**C1orf35 Chromosome 1 open reading frame 35 in Chlorocebus sabaeus [A0A0D9RV89]**

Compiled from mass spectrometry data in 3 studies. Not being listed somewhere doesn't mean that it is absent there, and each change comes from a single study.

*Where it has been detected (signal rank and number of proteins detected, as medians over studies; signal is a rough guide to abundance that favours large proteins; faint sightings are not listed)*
Vero E6 cells (Chlorocebus sabaeus with Severe acute respiratory syndrome coronavirus 2)  #2400 of 5200 (2 studies, 2200 to 2600)
Vero E6 cells  #2600 of 5100 (2 studies, 2500 to 2600)
COS-7 cells  #3500 of 7900 (1 study)